## Sh3kbp1, SH3 domain-containing kinase-binding protein 1 in Mus musculus [Q8R550] (entries 1 to 200 of 401)

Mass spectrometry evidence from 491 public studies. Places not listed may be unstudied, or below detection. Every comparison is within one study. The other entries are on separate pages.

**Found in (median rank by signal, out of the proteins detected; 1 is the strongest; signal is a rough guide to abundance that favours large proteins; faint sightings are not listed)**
naive CD8+ T cells | no. 170 of 4700 (2 studies, 160 to 180)
lymph node T cells | no. 260 of 7000 (1 study)
naive CD4+ T cells | no. 270 of 3500 (4 studies, 120 to 1300)
spleen T cells | no. 270 of 3300 (1 study)
T cells | no. 330 of 5100 (4 studies, 120 to 950)
B cells | no. 360 of 6000 (3 studies, 290 to 460)
CD4+ T cells | no. 390 of 6100 (9 studies, middle half 310 to 520)
skin fibroblasts | no. 370 of 5400 (1 study)
Th2 cells | no. 450 of 7200 (2 studies, 370 to 530)
peritoneal exudate cells | no. 370 of 4700 (1 study)
splenic CD4+ T cells | no. 220 of 1700 (1 study)
tenocytes | no. 500 of 6200 (1 study)
marginal zone B cells | no. 460 of 4900 (1 study)
splenic marginal zone B cells | no. 470 of 4900 (1 study)
spleen B cells | no. 520 of 5900 (2 studies, 370 to 670)
T-cell blasts | no. 440 of 4100 (1 study)
CD8+ T cells | no. 560 of 6500 (15 studies, middle half 370 to 780)
activated CD4+ T cells | no. 500 of 4600 (2 studies, 490 to 520)
mast cells | no. 600 of 6600 (1 study)
LLC cells | no. 610 of 5500 (1 study)
activated splenocytes | no. 620 of 5000 (1 study)
activated B cells | no. 790 of 7800 (2 studies, 670 to 910)
spleen | no. 710 of 6100 (13 studies, middle half 600 to 1500)
mini-oocytes | no. 730 of 6000 (1 study)
peritoneal mast cells | no. 650 of 4700 (1 study)
cytotoxic T cells | no. 790 of 6600 (5 studies, 680 to 860)
thymus | no. 880 of 7800 (3 studies, 630 to 1300)
GT1-7 cells | no. 610 of 3700 (1 study)
pericytes | no. 730 of 5000 (1 study)
Th17 cells | no. 730 of 4600 (2 studies, 610 to 850)
femur | no. 860 of 6200 (1 study)
lineage-negative bone marrow cells | no. 710 of 4000 (1 study)
blood myeloid cells | no. 880 of 6000 (1 study)
full-grown oocytes | no. 660 of 3200 (2 studies, 590 to 720)
pelvis | no. 910 of 6100 (1 study)
γδT17 cells | no. 930 of 6100 (1 study)
activated T cells | no. 570 of 2300 (1 study)
dendritic cells | no. 290 of 560 (1 study)
NIH-3T3 cells | no. 820 of 4300 (9 studies, middle half 720 to 830)
induced regulatory T cells | no. 790 of 3800 (1 study)
forearm bone | no. 1000 of 6400 (1 study)
natural killer cells | no. 900 of 4600 (1 study)
bone marrow neutrophils | no. 840 of 4000 (3 studies, 530 to 900)
late 2-cell embryo | no. 960 of 5200 (2 studies)
late 1-cell embryo | no. 1000 of 5200 (2 studies, 950 to 1000)
C2C12 cells | no. 1100 of 6100 (2 studies, 450 to 1700)
cultured microglia | no. 1200 of 7000 (1 study)
peritoneal macrophages | no. 1200 of 6800 (1 study)
lung neutrophils | no. 930 of 4000 (2 studies, 910 to 950)
CLU177 cells | no. 960 of 4100 (1 study)
MII oocytes | no. 1100 of 5200 (3 studies, 960 to 1300)
4-cell embryo | no. 920 of 3600 (2 studies, 870 to 980)
lung fibroblasts | no. 1300 of 7100 (1 study)
muscle stem cells | no. 1300 of 6900 (1 study)
1-cell embryo | no. 790 of 2500 (1 study)
microglia | no. 1200 of 6000 (9 studies, middle half 860 to 1700)
kidney abscess (Mus musculus with Staphylococcus aureus) | no. 740 of 2100 (1 study)
Hoxb8-derived macrophages | no. 1200 of 5100 (2 studies, 840 to 1500)
blood basophils | no. 1000 of 3700 (1 study)
Renca cells | no. 500 of 920 (1 study)
osteoclasts | no. 990 of 3400 (1 study)
bone marrow monocytes | no. 1100 of 4100 (1 study)
preosteoclasts | no. 1300 of 5600 (1 study)
blood progenitor cells | no. 1600 of 8300 (1 study)
8-cell embryo | no. 1100 of 3900 (2 studies)
forebrain | no. 1600 of 7600 (1 study)
bEnd.3 cells | no. 1300 of 5300 (2 studies, 1300 to 1400)
right ventricle | no. 1300 of 4900 (3 studies, 1100 to 2900)
left ventricle | no. 1300 of 4800 (5 studies, 1100 to 3000)
thalamus | no. 1700 of 8800 (1 study)
Hoxb8-derived neutrophils | no. 1200 of 3900 (1 study)
3T3-L1 adipocytes | no. 1000 of 3000 (1 study)
Hepa 1-6 cells | no. 1500 of 6100 (2 studies, 930 to 2100)
B16-F10 cells | no. 1600 of 7400 (1 study)
bone marrow pro/pre-B cells | no. 1200 of 4200 (1 study)
bone marrow-derived macrophages | no. 1300 of 4300 (12 studies, middle half 890 to 1300)
dorsal root ganglion macrophages | no. 840 of 1900 (1 study)
pre-B cells | no. 1100 of 3000 (2 studies, 880 to 1300)
dentate gyrus | no. 1400 of 4700 (1 study)
calvaria | no. 1300 of 4600 (1 study)
embryonic fibroblasts | no. 1500 of 5900 (22 studies, middle half 1100 to 2100)
2-cell embryo | no. 980 of 2200 (1 study)
C2C12 myoblasts | no. 850 of 1700 (1 study)
prefrontal cortex | no. 1600 of 5600 (4 studies, 1300 to 2100)
fibroblasts | no. 1700 of 6400 (2 studies, 1100 to 2200)
tibialis anterior muscle | no. 1100 of 2800 (1 study)
preMegE bone marrow progenitors | no. 1400 of 4200 (1 study)
MPC3 cells | no. 1100 of 2500 (1 study)
ML-1 cells | no. 1700 of 7000 (1 study)
lung tumor-derived cells | no. 900 of 1800 (1 study)
macrophages | no. 1600 of 5500 (2 studies, 1100 to 2000)
quadriceps muscle | no. 1300 of 3700 (2 studies, 780 to 1800)
reticulocytes | no. 1100 of 2500 (1 study)
primary neurons | no. 2100 of 9200 (1 study)
AML cells | no. 1600 of 5600 (1 study)
midbrain | no. 1600 of 5100 (1 study)
gonadal white adipocytes | no. 1900 of 7600 (1 study)
immortalized bone marrow-derived macrophages | no. 1500 of 4300 (4 studies, 1300 to 2600)
morula | no. 1500 of 4300 (2 studies, 1400 to 1500)
liver endothelial cells | no. 1500 of 4100 (1 study)
pancreatic islets | no. 2100 of 8400 (3 studies, 1900 to 2900)
oocytes | no. 1400 of 3600 (4 studies, 1000 to 4000)
abscess interface (Mus musculus with Staphylococcus aureus) | no. 1100 of 2200 (1 study)
glomeruli | no. 2300 of 9700 (1 study)
NCU10K cells | no. 1400 of 3600 (1 study)
soleus muscle | no. 1600 of 4500 (6 studies, 1600 to 2600)
striatum | no. 1800 of 5700 (7 studies, 970 to 2500)
heart | no. 1600 of 4200 (27 studies, middle half 1100 to 1800)
Pfa1 cells | no. 1600 of 4100 (1 study)
bone marrow | no. 2000 of 6200 (3 studies, 1600 to 2100)
cortical neurons | no. 1900 of 5800 (6 studies, 1200 to 3300)
cortical neurons (Mus musculus with West Nile virus) | no. 1700 of 4800 (1 study)
subcutaneous white adipose tissue | no. 2000 of 6100 (3 studies, 1900 to 2500)
visceral adipose tissue | no. 2000 of 6300 (2 studies, 1500 to 2500)
adipose tissue | no. 2000 of 6500 (1 study)
epididymal white adipose tissue | no. 1800 of 4800 (5 studies, 1400 to 2800)
pancreatic cancer cells | no. 2200 of 7100 (1 study)
leukemia stem cells | no. 2000 of 6100 (2 studies, 920 to 3100)
preCFU-E bone marrow progenitors | no. 1700 of 4400 (1 study)
diaphragm | no. 2000 of 6100 (1 study)
embryo head | no. 2200 of 7400 (1 study)
gastrocnemius muscle | no. 1800 of 4700 (2 studies, 1700 to 1900)
spinal cord macrophages | no. 2500 of 8400 (1 study)
hypothalamus | no. 2100 of 6300 (6 studies, 1200 to 2900)
alveolar macrophages | no. 1700 of 4000 (1 study)
muscle | no. 1600 of 3500 (1 study)
synovial fluid | no. 1200 of 2000 (1 study)
cancer-associated fibroblasts | no. 2000 of 5500 (1 study)
lung tumor | no. 2100 of 5500 (1 study)
gonadal adipose tissue | no. 2200 of 6400 (1 study)
KPK cells | no. 1700 of 3700 (1 study)
colon epithelial cells | no. 2300 of 6800 (3 studies, 2000 to 2400)
paw skin | no. 2400 of 6900 (2 studies, 2100 to 2600)
brown adipose tissue | no. 1900 of 4700 (8 studies, middle half 1700 to 2200)
bone marrow-derived macrophages (Mus musculus with Mycobacterium avium) | no. 1300 of 2100 (1 study)
skin | no. 1500 of 2700 (3 studies, 470 to 4000)
brain | no. 2200 of 5800 (34 studies, middle half 1600 to 2500)
E0771 cells | no. 2200 of 6000 (1 study)
skeletal muscle | no. 1800 of 3600 (11 studies, middle half 1400 to 2300)
subcutaneous adipose tissue | no. 2300 of 6200 (2 studies, 1800 to 2800)
bone marrow-derived dendritic cells | no. 1600 of 2900 (2 studies, 1500 to 1700)
C2C12 myotubes | no. 1800 of 3800 (3 studies, 1500 to 3500)
Hoxb8 progenitor cells | no. 2100 of 4800 (1 study)
calvarial osteoblasts | no. 2100 of 4800 (1 study)
frontal cortex | no. 2200 of 5400 (2 studies, 2100 to 2300)
cerebral cortex | no. 2100 of 5000 (13 studies, middle half 1700 to 2800)
liver sinusoidal endothelial cells | no. 2500 of 6500 (1 study)
cultured hippocampal neurons | no. 2100 of 4400 (1 study)
inhibitory forebrain neurons | no. 1900 of 3800 (1 study)
left atrium | no. 2300 of 5300 (2 studies, 1800 to 2700)
kidney glomerulus | no. 3000 of 8800 (1 study)
cortical astrocytes | no. 2600 of 6500 (1 study)
heart infarct border zone | no. 1700 of 2900 (1 study)
splenic red pulp macrophages | no. 2600 of 6400 (1 study)
hippocampus | no. 2300 of 5200 (25 studies, middle half 2200 to 2600)
right atrium | no. 2400 of 5500 (2 studies, 2000 to 2800)
olfactory bulb | no. 2300 of 5200 (2 studies, 2200 to 2400)
granulosa cells | no. 1800 of 3200 (1 study)
cortex | no. 2400 of 5400 (2 studies, 2200 to 2600)
hippocampal neurons | no. 2800 of 7300 (2 studies)
primary myoblasts | no. 2300 of 5000 (2 studies, 2000 to 2700)
Pfa1 embryonic fibroblasts | no. 1700 of 2800 (1 study)
rectus femoris muscle | no. 1700 of 2700 (1 study)
submandibular gland | no. 2000 of 3600 (1 study)
bone marrow inflammatory monocytes | no. 2800 of 6700 (1 study)
iKras PDAC cells | no. 2400 of 5100 (1 study)
hematopoietic progenitor cells | no. 2800 of 6600 (1 study)
LM3 cells | no. 2600 of 5800 (1 study)
spinal cord | no. 2500 of 5300 (2 studies, 1500 to 3500)
heart left ventricle | no. 2400 of 4700 (2 studies, 1200 to 3500)
bone marrow-derived dendritic cells (Mus musculus with Murine coronavirus) | no. 1700 of 2600 (1 study)
embryonic cerebral cortex | no. 2700 of 6200 (2 studies, 2200 to 3300)
sciatic nerve | no. 2800 of 6400 (5 studies, 1100 to 4000)
sublingual gland | no. 2200 of 3900 (1 study)
forepaw | no. 2100 of 3500 (1 study)
oocytes and preimplantation embryos | no. 1800 of 2600 (1 study)
N9 microglia | no. 2800 of 6300 (1 study)
ovary | no. 3000 of 6900 (2 studies, 2400 to 3500)
corpus callosum | no. 2600 of 5100 (2 studies, 2000 to 3200)
hepatoma cells | no. 3400 of 8600 (1 study)
lung adenocarcinoma cells | no. 2700 of 5500 (1 study)
spermatocytes | no. 3100 of 7000 (1 study)
colon | no. 3500 of 8800 (3 studies, 180 to 5200)
ventral tegmental area | no. 2100 of 3200 (1 study)
neocortex | no. 2700 of 5100 (1 study)
testis | no. 3200 of 7200 (4 studies, 2500 to 3900)
nucleus accumbens | no. 2800 of 5400 (1 study)
small cell lung cancer cells | no. 2900 of 5700 (1 study)
cortical GFP-negative cells | no. 2200 of 3200 (1 study)
dorsal root ganglion | no. 3700 of 8800 (2 studies, 3000 to 4300)
astrocytes | no. 3200 of 6800 (2 studies, 3100 to 3300)
cortico-hippocampal neurons | no. 2500 of 4000 (1 study)
intestine | no. 3500 of 7800 (2 studies, 2800 to 4200)
lung | no. 3100 of 6000 (14 studies, middle half 2200 to 3400)
mesangial cells | no. 2400 of 3500 (1 study)
cerebellum | no. 3300 of 6600 (5 studies, 3000 to 4000)
MutuDC cells | no. 3400 of 6400 (1 study)
liver-recruited macrophages | no. 2900 of 4600 (1 study)
BV-2 cells | no. 3600 of 7100 (2 studies, 3000 to 4200)
large intestine | no. 3700 of 7300 (1 study)